Hif1a – Hypoxia-inducible factor 1-alpha, Mus musculus [Q61221]

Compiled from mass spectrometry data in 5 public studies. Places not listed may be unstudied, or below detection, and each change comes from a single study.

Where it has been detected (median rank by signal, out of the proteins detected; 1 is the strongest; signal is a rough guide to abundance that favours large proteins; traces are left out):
  embryonic cerebral cortex [#350 of 5300 (1 study)]
  spinal cord macrophages [#4000 of 8400 (1 study)]

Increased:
  primary CD4+ T cells from mice transduced with an empty vector; CD3/CD28 activation for 48 h vs non-stimulated, empty vector: quantified only in Control 48 h (n=4)
  immortalized adult-derived mouse microglial (IMG) cells; LPS (24 h) vs untreated, in Kdm5b knockout cells: 2.4x (n=3)

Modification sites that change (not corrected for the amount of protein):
  S450 phosphorylation (Q61221): mouse embryonic stem cells grown in SILAC medium; etoposide (0.5 µM, 4 h) vs untreated: 3.8x lower (n=2)